tlg2 (t-SNARE affecting a late Golgi compartment protein 2), Schizosaccharomyces pombe

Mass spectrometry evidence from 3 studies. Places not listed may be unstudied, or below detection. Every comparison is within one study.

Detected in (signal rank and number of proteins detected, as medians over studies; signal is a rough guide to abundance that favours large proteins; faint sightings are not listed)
  cultured cells | #1900 of 3600 (1 study)

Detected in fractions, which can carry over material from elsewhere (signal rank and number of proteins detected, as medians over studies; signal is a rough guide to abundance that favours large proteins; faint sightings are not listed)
  cultured cells, culture medium | #640 of 2800 (1 study)

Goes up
  Schizosaccharomyces pombe whole-cell lysates | phosphate-free medium for 8 h vs before starvation | 1.3-fold
  Schizosaccharomyces pombe whole-cell lysates | phosphate-free medium for 12 h vs before starvation | 1.5-fold
  Schizosaccharomyces pombe whole-cell lysates | phosphate-free medium for 24 h vs before starvation | 1.6-fold